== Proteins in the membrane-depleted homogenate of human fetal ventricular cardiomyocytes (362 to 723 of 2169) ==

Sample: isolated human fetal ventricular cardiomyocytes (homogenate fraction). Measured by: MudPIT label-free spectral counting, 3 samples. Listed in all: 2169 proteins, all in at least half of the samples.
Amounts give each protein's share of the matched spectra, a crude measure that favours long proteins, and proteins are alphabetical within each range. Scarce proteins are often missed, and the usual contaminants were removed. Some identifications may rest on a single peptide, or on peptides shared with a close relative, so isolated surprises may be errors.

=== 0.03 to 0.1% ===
  Cytoplasmic aconitate hydratase (ACO1) [P21399]
  Acyl-coenzyme A thioesterase 9, mitochondrial (ACOT9) [Q9Y305]
  Actin-related protein 3 (ACTR3) [P61158]
  Alpha-adducin (ADD1) [P35611]
  Mitochondrial inner membrane m-AAA protease component AFG3L2 (AFG3L2) [Q9Y4W6]
  Adenylate kinase 2, mitochondrial (AK2) [P54819]
  4-trimethylaminobutyraldehyde dehydrogenase (ALDH9A1) [P49189]
  Acidic leucine-rich nuclear phosphoprotein 32 family member A (ANP32A) [P39687]
  AP-2 complex subunit alpha-2 (AP2A2) [O94973]
  AP-2 complex subunit beta (AP2B1) [P63010]
  MICOS complex subunit MIC27 (APOOL) [Q6UXV4]
  ATP synthase peripheral stalk subunit OSCP, mitochondrial (ATP5PO) [P48047]
  Branched-chain-amino-acid aminotransferase, mitochondrial (BCAT2) [O15382]
  Flavin reductase (NADPH) (BLVRB) [P30043]
  Cullin-associated NEDD8-dissociated protein 1 (CAND1) [Q86VP6]
  Adenylyl cyclase-associated protein 1 (CAP1) [Q01518]
  Adenylyl cyclase-associated protein 2 (CAP2) [P40123]
  Calpain small subunit 1 (CAPNS1) [P04632]
  Calcium-regulated heat-stable protein 1 (CARHSP1) [Q9Y2V2]
  Caveolae-associated protein 2 (CAVIN2) [O95810]
  Cytoskeleton-associated protein 4 (CKAP4) [Q07065]
  Chloride intracellular channel protein 4 (CLIC4) [Q9Y696]
  Collagen alpha-1(VI) chain (COL6A1) [P12109]
  Quinone oxidoreductase (CRYZ) [Q08257]
  Exportin-2 (CSE1L) [P55060]
  Cytochrome c (CYCS) [P99999]
  Cytoplasmic FMR1-interacting protein 1 (CYFIP1) [Q7L576]
  Dynactin subunit 1 (DCTN1) [Q14203]
  ATP-dependent RNA helicase DDX39A (DDX39A) [O00148]
  Dynamin-1-like protein (DNM1L) [O00429]
  Dihydropyrimidinase-related protein 3 (DPYSL3) [Q14195]
  Delta(3,5)-Delta(2,4)-dienoyl-CoA isomerase, mitochondrial (ECH1) [Q13011]
  Enoyl-CoA hydratase domain-containing protein 3, mitochondrial (ECHDC3) [Q96DC8]
  Enoyl-CoA delta isomerase 2 (ECI2) [O75521]
  Electron transfer flavoprotein-ubiquinone oxidoreductase, mitochondrial (ETFDH) [Q16134]
  Fatty acid synthase (FASN) [P49327]
  1,4-alpha-glucan-branching enzyme (GBE1) [Q04446]
  Stalled ribosome sensor GCN1 (GCN1) [Q92616]
  Guanine nucleotide-binding protein G(i) subunit alpha-2 (GNAI2) [P04899]
  Guanine nucleotide-binding protein G(I)/G(S)/G(T) subunit beta-1 (GNB1) [P62873]
  Guanine nucleotide-binding protein G(I)/G(S)/G(T) subunit beta-2 (GNB2) [P62879]
  Glyoxylate reductase/hydroxypyruvate reductase (GRHPR) [Q9UBQ7]
  Glutathione reductase, mitochondrial (GSR) [P00390]
  Glycogen [starch] synthase, muscle (GYS1) [P13807]
  Host cell factor 1 (HCFC1) [P51610]
  High mobility group protein B1 (HMGB1) [P09429]
  High mobility group protein B2 (HMGB2) [P26583]
  Heterogeneous nuclear ribonucleoprotein F (HNRNPF) [P52597]
  Heterogeneous nuclear ribonucleoprotein H2 (HNRNPH2) [P55795]
  Heat shock 70 kDa protein 4 (HSPA4) [P34932]
  Heat shock protein beta-2 (HSPB2) [Q16082]
  Heat shock protein beta-6 (HSPB6) [O14558]
  Heat shock protein beta-7 (HSPB7) [Q9UBY9]
  Isocitrate dehydrogenase [NAD] subunit gamma, mitochondrial (IDH3G) [P51553]
  Interleukin enhancer-binding factor 2 (ILF2) [Q12905]
  Interleukin enhancer-binding factor 3 (ILF3) [Q12906]
  Ras GTPase-activating-like protein IQGAP1 (IQGAP1) [P46940]
  Isochorismatase domain-containing protein 2 (ISOC2) [Q96AB3]
  Integrin beta-1 (ITGB1) [P05556]
  Lysine--tRNA ligase (KARS1) [Q15046]
  Cytosol aminopeptidase (LAP3) [P28838]
  Lipoma-preferred partner (LPP) [Q93052]
  Prolow-density lipoprotein receptor-related protein 1 (LRP1) [Q07954]
  Leukotriene A-4 hydrolase (LTA4H) [P09960]
  Myristoylated alanine-rich C-kinase substrate (MARCKS) [P29966]
  DNA replication licensing factor MCM7 (MCM7) [P33993]
  Unconventional myosin-XVIIIa (MYO18A) [Q92614]
  Myomesin-2 (MYOM2) [P54296]
  Nucleosome assembly protein 1-like 4 (NAP1L4) [Q99733]
  Neuron navigator 1 (NAV1) [Q8NEY1]
  Protein NDRG2 (NDRG2) [Q9UN36]
  NADH dehydrogenase [ubiquinone] 1 alpha subcomplex subunit 10, mitochondrial (NDUFA10) [O95299]
  NADH dehydrogenase [ubiquinone] iron-sulfur protein 2, mitochondrial (NDUFS2) [O75306]
  Non-POU domain-containing octamer-binding protein (NONO) [Q15233]
  Puromycin-sensitive aminopeptidase (NPEPPS) [P55786]
  Nuclear mitotic apparatus protein 1 (NUMA1) [Q14980]
  Polyadenylate-binding protein 1 (PABPC1) [P11940]
  Parkinson disease protein 7 (PARK7) [Q99497]
  Poly [ADP-ribose] polymerase 1 (PARP1) [P09874]
  Phosphoglucomutase-like protein 5 (PGM5) [Q15124]
  Plakophilin-2 (PKP2) [Q99959]
  PI-PLC X domain-containing protein 3 (PLCXD3) [Q63HM9]
  Mitochondrial-processing peptidase subunit alpha (PMPCA) [Q10713]
  Protein phosphatase 1F (PPM1F) [P49593]
  Lysosomal Pro-X carboxypeptidase (PRCP) [P42785]
  Prolyl endopeptidase (PREP) [P48147]
  cAMP-dependent protein kinase type I-alpha regulatory subunit (PRKAR1A) [P10644]
  cAMP-dependent protein kinase type II-alpha regulatory subunit (PRKAR2A) [P13861]
  Proteasome subunit alpha type-2 (PSMA2) [P25787]
  Proteasome activator complex subunit 1 (PSME1) [Q06323]
  Proteasome activator complex subunit 2 (PSME2) [Q9UL46]
  Glutamine--tRNA ligase (QARS1) [P47897]
  UV excision repair protein RAD23 homolog B (RAD23B) [P54727]
  RNA-binding protein Raly (RALY) [Q9UKM9]
  GTP-binding nuclear protein Ran (RAN) [P62826]
  Large ribosomal subunit protein eL15 (RPL15) [P61313]
  Large ribosomal subunit protein uL3 (RPL3) [P39023]
  Large ribosomal subunit protein eL6 (RPL6) [Q02878]
  Large ribosomal subunit protein uL6 (RPL9) [P32969]
  Large ribosomal subunit protein P2 (RPLP2) [P05387]
  Dolichyl-diphosphooligosaccharide--protein glycosyltransferase subunit 2 (RPN2) [P04844]
  Small ribosomal subunit protein uS3 (RPS3) [P23396]
  Small ribosomal subunit protein eS7 (RPS7) [P62081]
  Small ribosomal subunit protein uS2 (RPSA) [P08865]
  Splicing factor 3B subunit 1 (SF3B1) [O75533]
  Splicing factor 3B subunit 3 (SF3B3) [Q15393]
  Long-chain fatty acid transport protein 6 (SLC27A6) [Q9Y2P4]
  Serine/arginine repetitive matrix protein 2 (SRRM2) [Q9UQ35]
  Serine/arginine-rich splicing factor 3 (SRSF3) [P84103]
  Lupus La protein (SSB) [P05455]
  Transforming acidic coiled-coil-containing protein 2 (TACC2) [O95359]
  TAR DNA-binding protein 43 (TARDBP) [Q13148]
  TBC1 domain family member 4 (TBC1D4) [O60343]
  Transforming growth factor beta-1-induced transcript 1 protein (TGFB1I1) [O43294]
  Troponin I, slow skeletal muscle (TNNI1) [P19237]
  Polyubiquitin-B (UBB) [P0CG47]
  UDP-glucose:glycoprotein glucosyltransferase 1 (UGGT1) [Q9NYU2]
  Ubiquitin carboxyl-terminal hydrolase 5 (USP5) [P45974]
  Synaptic vesicle membrane protein VAT-1 homolog (VAT1) [Q99536]
  Exportin-1 (XPO1) [O14980]
  14-3-3 protein theta (YWHAQ) [P27348]

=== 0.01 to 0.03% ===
  Alpha-aminoadipic semialdehyde synthase, mitochondrial (AASS) [Q9UDR5]
  Short-chain specific acyl-CoA dehydrogenase, mitochondrial (ACADS) [P16219]
  ATP-citrate synthase (ACLY) [P53396]
  Alpha-centractin (ACTR1A) [P61163]
  Actin-related protein 2 (ACTR2) [P61160]
  Adenylosuccinate lyase (ADSL) [P30566]
  GTP:AMP phosphotransferase AK3, mitochondrial (AK3) [Q9UIJ7]
  Adenylate kinase 4, mitochondrial (AK4) [P27144]
  Aldo-keto reductase family 1 member A1 (AKR1A1) [P14550]
  Acidic leucine-rich nuclear phosphoprotein 32 family member B (ANP32B) [Q92688]
  Annexin A11 (ANXA11) [P50995]
  AP-1 complex subunit beta-1 (AP1B1) [Q10567]
  C->U-editing enzyme APOBEC-2 (APOBEC2) [Q9Y235]
  ADP-ribosylation factor 3 (ARF3) [P61204]
  Rho GTPase-activating protein 1 (ARHGAP1) [Q07960]
  Rho GDP-dissociation inhibitor 1 (ARHGDIA) [P52565]
  Actin-related protein 2/3 complex subunit 1A (ARPC1A) [Q92747]
  Acid ceramidase (ASAH1) [Q13510]
  Bifunctional purine biosynthesis protein ATIC (ATIC) [P31939]
  Sodium/potassium-transporting ATPase subunit alpha-4 (ATP1A4) [Q13733]
  ATP synthase F(0) complex subunit e, mitochondrial (ATP5ME) [P56385]
  V-type proton ATPase subunit B, brain isoform (ATP6V1B2) [P21281]
  Brain acid soluble protein 1 (BASP1) [P80723]
  2-oxoisovalerate dehydrogenase subunit alpha, mitochondrial (BCKDHA) [P12694]
  Basigin (BSG) [P35613]
  Complement component 1 Q subcomponent-binding protein, mitochondrial (C1QBP) [Q07021]
  Calcium/calmodulin-dependent protein kinase type II subunit delta (CAMK2D) [Q13557]
  Calpain-1 catalytic subunit (CAPN1) [P07384]
  Calpain-2 catalytic subunit (CAPN2) [P17655]
  Caveolin-1 (CAV1) [Q03135]
  Chromobox protein homolog 1 (CBX1) [P83916]
  Chromobox protein homolog 3 (CBX3) [Q13185]
  T-complex protein 1 subunit delta (CCT4) [P50991]
  Cell division control protein 42 homolog (CDC42) [P60953]
  Cadherin-2 (CDH2) [P19022]
  Chloride intracellular channel protein 1 (CLIC1) [O00299]
  UMP-CMP kinase (CMPK1) [P30085]
  Cytosolic non-specific dipeptidase (CNDP2) [Q96KP4]
  Collagen alpha-3(VI) chain (COL6A3) [P12111]
  Catechol O-methyltransferase (COMT) [P21964]
  Coatomer subunit beta (COPB1) [P53618]
  Coatomer subunit beta' (COPB2) [P35606]
  COP9 signalosome complex subunit 4 (COPS4) [Q9BT78]
  Cytochrome c oxidase subunit 5A, mitochondrial (COX5A) [P20674]
  Cytochrome c oxidase subunit 5B, mitochondrial (COX5B) [P10606]
  Carnitine O-acetyltransferase (CRAT) [P43155]
  Cysteine-rich protein 2 (CRIP2) [P52943]
  Cathepsin B (CTSB) [P07858]
  Cullin-4A (CUL4A) [Q13619]
  Cytochrome b5 type B (CYB5B) [O43169]
  Cytochrome c1, heme protein, mitochondrial (CYC1) [P08574]
  Aspartate--tRNA ligase, mitochondrial (DARS2) [Q6PI48]
  Dynactin subunit 2 (DCTN2) [Q13561]
  Probable ATP-dependent RNA helicase DDX6 (DDX6) [P26196]
  ATP-dependent RNA helicase DHX15 (DHX15) [O43143]
  DnaJ homolog subfamily A member 2 (DNAJA2) [O60884]
  Desmoplakin (DSP) [P15924]
  Enoyl-CoA delta isomerase 1, mitochondrial (ECI1) [P42126]
  Elongation factor 1-delta (EEF1D) [P29692]
  116 kDa U5 small nuclear ribonucleoprotein component (EFTUD2) [Q15029]
  EH domain-containing protein 3 (EHD3) [Q9NZN3]
  Eukaryotic translation initiation factor 3 subunit A (EIF3A) [Q14152]
  Eukaryotic translation initiation factor 3 subunit B (EIF3B) [P55884]
  Eukaryotic translation initiation factor 3 subunit C (EIF3C) [Q99613]
  Eukaryotic initiation factor 4A-III (EIF4A3) [P38919]
  ELAV-like protein 1 (ELAVL1) [Q15717]
  ER membrane protein complex subunit 1 (EMC1) [Q8N766]
  Echinoderm microtubule-associated protein-like 2 (EML2) [O95834]
  Band 4.1-like protein 3 (EPB41L3) [Q9Y2J2]
  Bifunctional glutamate/proline--tRNA ligase (EPRS1) [P07814]
  Extended synaptotagmin-1 (ESYT1) [Q9BSJ8]
  Constitutive coactivator of PPAR-gamma-like protein 1 (FAM120A) [Q9NZB2]
  FERM, ARHGEF and pleckstrin domain-containing protein 1 (FARP1) [Q9Y4F1]
  Peptidyl-prolyl cis-trans isomerase FKBP1A (FKBP1A) [P62942]
  Peptidyl-prolyl cis-trans isomerase FKBP4 (FKBP4) [Q02790]
  Protein flightless-1 homolog (FLII) [Q13045]
  Ras GTPase-activating protein-binding protein 1 (G3BP1) [Q13283]
  Lysosomal alpha-glucosidase (GAA) [P10253]
  Trifunctional purine biosynthetic protein adenosine-3 (GART) [P22102]
  Guanine nucleotide-binding protein subunit beta-4 (GNB4) [Q9HAV0]
  N-acetylglucosamine-6-sulfatase (GNS) [P15586]
  Glycerol-3-phosphate dehydrogenase, mitochondrial (GPD2) [P43304]
  Glutathione S-transferase kappa 1 (GSTK1) [Q9Y2Q3]
  General transcription factor II-I (GTF2I) [P78347]
  Glycogenin-1 (GYG1) [P46976]
  Histone H1.10 (H1-10) [Q92522]
  Histone deacetylase 2 (HDAC2) [Q92769]
  Vigilin (HDLBP) [Q00341]
  Hexokinase-2 (HK2) [P52789]
  Heterogeneous nuclear ribonucleoprotein A/B (HNRNPAB) [Q99729]
  Heterogeneous nuclear ribonucleoprotein D-like (HNRNPDL) [O14979]
  Heterogeneous nuclear ribonucleoprotein H3 (HNRNPH3) [P31942]
  Heterogeneous nuclear ribonucleoprotein L-like (HNRNPLL) [Q8WVV9]
  Heterogeneous nuclear ribonucleoprotein R (HNRNPR) [O43390]
  Heterogeneous nuclear ribonucleoprotein U-like protein 2 (HNRNPUL2) [Q1KMD3]
  Heterochromatin protein 1-binding protein 3 (HP1BP3) [Q5SSJ5]
  Peroxisomal multifunctional enzyme type 2 (HSD17B4) [P51659]
  Putative heat shock protein HSP 90-beta 4 (HSP90AB4P) [Q58FF6]
  Isocitrate dehydrogenase [NADP] cytoplasmic (IDH1) [O75874]
  2-hydroxyacyl-CoA lyase 2 (ILVBL) [A1L0T0]
  Inositol polyphosphate 4-phosphatase type II (INPP4B) [O15327]
  Isochorismatase domain-containing protein 1 (ISOC1) [Q96CN7]
  KN motif and ankyrin repeat domain-containing protein 2 (KANK2) [Q63ZY3]
  BTB/POZ domain-containing protein KCTD12 (KCTD12) [Q96CX2]
  Alpha-ketoglutarate dehydrogenase component 4 (KGD4) [P82909]
  Kinectin (KTN1) [Q86UP2]
  Laminin subunit gamma-1 (LAMC1) [P11047]
  Probable D-lactate dehydrogenase, mitochondrial (LDHD) [Q86WU2]
  Lamin-B2 (LMNB2) [Q03252]
  LIM domain only protein 7 (LMO7) [Q8WWI1]
  Leucine-rich repeat-containing protein 47 (LRRC47) [Q8N1G4]
  Amine oxidase [flavin-containing] B (MAOB) [P27338]
  Dual specificity mitogen-activated protein kinase kinase 2 (MAP2K2) [P36507]
  Microtubule-associated protein RP/EB family member 1 (MAPRE1) [Q15691]
  Methionine aminopeptidase 1 (METAP1) [P53582]
  Methionine aminopeptidase 2 (METAP2) [P50579]
  Cytochrome c oxidase subunit 1 (MT-CO1) [P00395]
  NADH-ubiquinone oxidoreductase chain 4 (MT-ND4) [P03905]
  S-methyl-5'-thioadenosine phosphorylase (MTAP) [Q13126]
  C-1-tetrahydrofolate synthase, cytoplasmic (MTHFD1) [P11586]
  Myosin regulatory light polypeptide 9 (MYL9) [P24844]
  Myosin light chain kinase 3 (MYLK3) [Q32MK0]
  N-acetyl-D-glucosamine kinase (NAGK) [Q9UJ70]
  Nucleosome assembly protein 1-like 1 (NAP1L1) [P55209]
  Nicotinate phosphoribosyltransferase (NAPRT) [Q6XQN6]
  Asparagine--tRNA ligase, cytoplasmic (NARS1) [O43776]
  Neural cell adhesion molecule 1 (NCAM1) [P13591]
  Nck-associated protein 1 (NCKAP1) [Q9Y2A7]
  Protein NDRG4 (NDRG4) [Q9ULP0]
  NADH dehydrogenase [ubiquinone] 1 alpha subcomplex subunit 12 (NDUFA12) [Q9UI09]
  NADH dehydrogenase [ubiquinone] 1 alpha subcomplex subunit 7 (NDUFA7) [O95182]
  NADH dehydrogenase [ubiquinone] iron-sulfur protein 3, mitochondrial (NDUFS3) [O75489]
  NADH dehydrogenase [ubiquinone] iron-sulfur protein 6, mitochondrial (NDUFS6) [O75380]
  NADH dehydrogenase [ubiquinone] flavoprotein 2, mitochondrial (NDUFV2) [P19404]
  NHL repeat-containing protein 2 (NHLRC2) [Q8NBF2]
  Nucleoside diphosphate kinase B (NME2) [P22392]
  Nebulin-related-anchoring protein (NRAP) [Q86VF7]
  Nuclear transport factor 2 (NUTF2) [P61970]
  Dynamin-like GTPase OPA1, mitochondrial (OPA1) [O60313]
  5-oxoprolinase (OPLAH) [O14841]
  Ubiquitin thioesterase OTUB1 (OTUB1) [Q96FW1]
  Polyadenylate-binding protein 4 (PABPC4) [Q13310]
  Serine/threonine-protein kinase PAK 2 (PAK2) [Q13177]
  PALM2-AKAP2 fusion protein (PALM2AKAP2) [Q9Y2D5]
  Propionyl-CoA carboxylase beta chain, mitochondrial (PCCB) [P05166]
  Protein-L-isoaspartate(D-aspartate) O-methyltransferase (PCMT1) [P22061]
  Programmed cell death 6-interacting protein (PDCD6IP) [Q8WUM4]
  Pyruvate dehydrogenase protein X component, mitochondrial (PDHX) [O00330]
  Astrocytic phosphoprotein PEA-15 (PEA15) [Q15121]
  Phosphoribosylformylglycinamidine synthase (PFAS) [O15067]
  Probable phosphoglycerate mutase 4 (PGAM4) [Q8N0Y7]
  Prohibitin-2 (PHB2) [Q99623]
  D-3-phosphoglycerate dehydrogenase (PHGDH) [O43175]
  Perilipin-3 (PLIN3) [O60664]
  Mitochondrial-processing peptidase subunit beta (PMPCB) [O75439]
  Popeye domain-containing protein 1 (POPDC1) [Q8NE79]
  Inorganic pyrophosphatase 2, mitochondrial (PPA2) [Q9H2U2]
  Serine/threonine-protein phosphatase 2A 55 kDa regulatory subunit B alpha isoform (PPP2R2A) [P63151]
  Peroxiredoxin-4 (PRDX4) [Q13162]
  cAMP-dependent protein kinase catalytic subunit alpha (PRKACA) [P17612]
  cAMP-dependent protein kinase type II-beta regulatory subunit (PRKAR2B) [P31323]
  Glucosidase 2 subunit beta (PRKCSH) [P14314]
  Phosphoribosyl pyrophosphate synthase-associated protein 2 (PRPSAP2) [O60256]
  PC4 and SFRS1-interacting protein (PSIP1) [O75475]
  Proteasome subunit alpha type-6 (PSMA6) [P60900]
  26S proteasome regulatory subunit 6A (PSMC3) [P17980]
  26S proteasome regulatory subunit 6B (PSMC4) [P43686]
  26S proteasome non-ATPase regulatory subunit 13 (PSMD13) [Q9UNM6]
  26S proteasome non-ATPase regulatory subunit 7 (PSMD7) [P51665]
  Prostaglandin reductase 1 (PTGR1) [Q14914]
  Prostaglandin reductase 2 (PTGR2) [Q8N8N7]
  Serine/threonine-protein phosphatase 2A activator (PTPA) [Q15257]
  Paxillin (PXN) [P49023]
  Small ribosomal subunit protein RACK1 (RACK1) [P63244]
  Arginine--tRNA ligase, cytoplasmic (RARS1) [P54136]
  RNA-binding protein 14 (RBM14) [Q96PK6]
  RNA-binding protein with multiple splicing (RBPMS) [Q93062]
  CapZ-interacting protein (RCSD1) [Q6JBY9]
  RNA-binding protein RO60 (RO60) [P10155]
  Large ribosomal subunit protein eL14 (RPL14) [P50914]
  Large ribosomal subunit protein uL14 (RPL23) [P62829]
  Large ribosomal subunit protein uL18 (RPL5) [P46777]
  Large ribosomal subunit protein uL30 (RPL7) [P18124]
  Large ribosomal subunit protein eL8 (RPL7A) [P62424]
  Large ribosomal subunit protein P1 (RPLP1) [P05386]
  Small ribosomal subunit protein eS12 (RPS12) [P25398]
  Small ribosomal subunit protein uS5 (RPS2) [P15880]
  Small ribosomal subunit protein eS4, X isoform (RPS4X) [P62701]
  Small ribosomal subunit protein eS8 (RPS8) [P62241]
  RNA-splicing ligase RtcB homolog (RTCB) [Q9Y3I0]
  RuvB-like 2 (RUVBL2) [Q9Y230]
  Serine--tRNA ligase, mitochondrial (SARS2) [Q9NP81]
  Protein transport protein Sec61 subunit alpha isoform 1 (SEC61A1) [P61619]
  Methanethiol oxidase (SELENBP1) [Q13228]
  Septin-2 (SEPTIN2) [Q15019]
  Septin-7 (SEPTIN7) [Q16181]
  Splicing factor, proline- and glutamine-rich (SFPQ) [P23246]
  Sarcolemmal membrane-associated protein (SLMAP) [Q14BN4]
  Staphylococcal nuclease domain-containing protein 1 (SND1) [Q7KZF4]
  Alpha-1-syntrophin (SNTA1) [Q13424]
  Sorbin and SH3 domain-containing protein 1 (SORBS1) [Q9BX66]
  Sorbitol dehydrogenase (SORD) [Q00796]
  Stress-induced-phosphoprotein 1 (STIP1) [P31948]
  Stathmin (STMN1) [P16949]
  Striatin (STRN) [O43815]
  Succinate--CoA ligase [ADP-forming] subunit beta, mitochondrial (SUCLA2) [Q9P2R7]
  Succinate--CoA ligase [GDP-forming] subunit beta, mitochondrial (SUCLG2) [Q96I99]
  SUN domain-containing protein 2 (SUN2) [Q9UH99]
  Heterogeneous nuclear ribonucleoprotein Q (SYNCRIP) [O60506]
  Nesprin-2 (SYNE2) [Q8WXH0]
  Synemin (SYNM) [O15061]
  Synaptopodin (SYNPO) [Q8N3V7]
  Synaptopodin-2 (SYNPO2) [Q9UMS6]
  Transgelin (TAGLN) [Q01995]
  Transferrin receptor protein 1 (TFRC) [P02786]
  Transketolase (TKT) [P29401]
  Transmembrane protein 14C (TMEM14C) [Q9P0S9]
  Transportin-2 (TNPO2) [O14787]
  DNA topoisomerase 1 (TOP1) [P11387]
  DNA topoisomerase 2-alpha (TOP2A) [P11388]
  Tripeptidyl-peptidase 1 (TPP1) [O14773]
  Tripartite motif-containing protein 55 (TRIM55) [Q9BYV6]
  Thiosulfate sulfurtransferase (TST) [Q16762]
  Tubulin alpha chain-like 3 (TUBAL3) [A6NHL2]
  Tubulin gamma-1 chain (TUBG1) [P23258]
  Thioredoxin reductase 1, cytoplasmic (TXNRD1) [Q16881]
  Thioredoxin reductase 2, mitochondrial (TXNRD2) [Q9NNW7]
  Splicing factor U2AF 65 kDa subunit (U2AF2) [P26368]
  Ubiquitin-like modifier-activating enzyme 6 (UBA6) [A0AVT1]
  Ubiquilin-1 (UBQLN1) [Q9UMX0]
  Ubiquilin-2 (UBQLN2) [Q9UHD9]
  E3 ubiquitin-protein ligase UBR4 (UBR4) [Q5T4S7]
  Ubiquitin carboxyl-terminal hydrolase 13 (USP13) [Q92995]
  Ubiquitin carboxyl-terminal hydrolase 7 (USP7) [Q93009]
  Ubiquitin carboxyl-terminal hydrolase 9X (USP9X) [Q93008]
  Utrophin (UTRN) [P46939]
  Valine--tRNA ligase (VARS1) [P26640]
  Vacuolar protein sorting-associated protein 35 (VPS35) [Q96QK1]
  Xaa-Pro aminopeptidase 1 (XPNPEP1) [Q9NQW7]
  Y-box-binding protein 1 (YBX1) [P67809]
  14-3-3 protein eta (YWHAH) [Q04917]